== trxA2 (Thioredoxin) in Clostridioides difficile ==

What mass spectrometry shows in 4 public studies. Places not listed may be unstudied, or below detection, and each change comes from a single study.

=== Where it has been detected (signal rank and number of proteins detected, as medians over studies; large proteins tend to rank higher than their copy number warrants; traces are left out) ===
cultured cells [no. 200 of 1600 (3 studies, 96 to 230)]
cultured cells (Clostridioides difficile with Agathobacter rectalis) [no. 440 of 1700 (1 study)]

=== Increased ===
spores vs vegetative cells, in spores of Clostridioides difficile 630 vs vegetative cells of Clostridioides difficile 630 grown in culture: 44-fold (n=3)

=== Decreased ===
co-culture with Agathobacter rectalis vs mono-culture, in Clostridioides difficile 630 grown anaerobically in mGAM medium: 6.1-fold (n=4)